**UBA5 (Ubiquitin-like modifier-activating enzyme 5), Sus scrofa [A0A287ATP9]**

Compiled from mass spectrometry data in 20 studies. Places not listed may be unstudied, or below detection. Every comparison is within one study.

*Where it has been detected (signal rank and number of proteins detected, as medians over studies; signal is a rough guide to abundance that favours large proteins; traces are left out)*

• pancreas  no. 410 of 6500 (2 studies, 380 to 450)
• pituitary gland  no. 1100 of 6400 (1 study)
• liver  no. 1000 of 5600 (1 study)
• lung  no. 1400 of 6100 (1 study)
• artery  no. 940 of 2100 (1 study)
• pancreatic ductal organoids  no. 1900 of 8300 (1 study)
• lung  no. 1400 of 4600 (1 study)
• caudate nucleus  no. 1700 of 5100 (1 study)
• cerebral cortex  no. 1600 of 4600 (1 study)
• kidney  no. 1600 of 3300 (1 study)
• endometrium  no. 2000 of 5100 (1 study)
• peripheral blood mononuclear cells  no. 1500 of 2800 (1 study)
• stomach fundus  no. 1500 of 2400 (1 study)
• stomach pylorus  no. 1800 of 3000 (1 study)
• skeletal muscle  no. 1800 of 3000 (1 study)
• left atrium  no. 2400 of 5200 (1 study)
• granulosa cells  no. 2200 of 4300 (1 study)
• right atrium  no. 2400 of 5200 (1 study)
• lung lower lobe  no. 1900 of 3200 (1 study)
• longissimus dorsi muscle  no. 2500 of 5100 (1 study)
• lung upper lobe  no. 1900 of 2900 (1 study)
• left ventricle  no. 2600 of 5000 (1 study)
• right ventricle  no. 2700 of 5000 (1 study)
• heart left ventricle  no. 2400 of 3500 (1 study)
• anterior pituitary cells  no. 4300 of 6400 (1 study)